## Macaca fascicularis APPL1, Adaptor protein, phosphotyrosine interacting with PH domain and leucine zipper 1

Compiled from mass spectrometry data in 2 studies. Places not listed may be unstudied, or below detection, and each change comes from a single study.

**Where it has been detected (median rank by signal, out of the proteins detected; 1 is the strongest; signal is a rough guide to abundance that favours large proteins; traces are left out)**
- cerebral cortex | no. 870 of 5300 (1 study)
- spinal cord | no. 1000 of 5200 (1 study)

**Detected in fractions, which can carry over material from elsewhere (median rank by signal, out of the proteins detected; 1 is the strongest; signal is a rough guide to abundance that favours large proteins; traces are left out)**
- cerebral cortex, synaptosomes | no. 1300 of 7900 (1 study)